# At5g11680 (Classical AGP protein), Arabidopsis thaliana

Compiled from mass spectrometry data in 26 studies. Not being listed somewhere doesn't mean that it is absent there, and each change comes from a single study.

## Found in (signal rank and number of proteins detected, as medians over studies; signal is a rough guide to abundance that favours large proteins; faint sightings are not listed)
- seed: #610 of 4600 (2 studies, 610 to 620)
- cell suspension culture: #800 of 4800 (1 study)
- dry seed: #730 of 2800 (1 study)
- seedling: #2100 of 5000 (9 studies, middle half 1800 to 2500)
- leaf: #2000 of 3700 (3 studies, 1600 to 2100)
- shoot: #3000 of 6100 (2 studies, 2300 to 3700)
- whole plant: #2900 of 4900 (3 studies, 2200 to 4800)
- root: #4300 of 7600 (3 studies, 1800 to 4900)

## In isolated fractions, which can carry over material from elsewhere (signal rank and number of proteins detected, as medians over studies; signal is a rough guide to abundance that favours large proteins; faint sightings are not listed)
- cultured cells, clathrin-coated vesicles: #430 of 3400 (1 study)
- cell suspension culture, soluble fraction: #1200 of 6000 (1 study)
- seed, polysomes: #1200 of 5300 (1 study)
- seed, monosomes: #1600 of 6300 (1 study)

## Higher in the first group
- Cvi-0 vs Col-0, imbibed seeds, monosomal fraction — seeds of Arabidopsis thaliana accession Cvi-0 vs seeds of Arabidopsis thaliana accession Col-0 — 3.2x (n=3)
- heterozygous uS10c deletion vs wild type — 3-day-old Arabidopsis thaliana seedlings — quantified only in uS10c het (n=3)
- heat acclimation (37 °C, 4.5 h) vs control 22 °C, rof1 rof2 double mutant — rof1 rof2 double mutant Arabidopsis thaliana seedlings — 4.3x (n=3)
- carbon starvation vs control with carbon, in atg5 knockout — Arabidopsis thaliana plants — 2.1x (n=4)
- carbon starvation vs control with carbon, in atg7 knockout — Arabidopsis thaliana plants — 1.5x (n=4)
- carbon starvation vs control with carbon, in atg8 nine-gene mutant — Arabidopsis thaliana plants — 2x (n=4)

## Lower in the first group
- 72 h white light vs 0 h (etiolated) — whole seedlings of Arabidopsis thaliana Col-0 grown 3 days in the dark — 1.9x (n=3)
- 96 h white light vs 0 h (etiolated) — whole seedlings of Arabidopsis thaliana Col-0 grown 3 days in the dark — 1.8x (n=3)
- nitrogen starvation vs control with nitrogen, in atg5 knockout — Arabidopsis thaliana plants — 1.8x (n=4)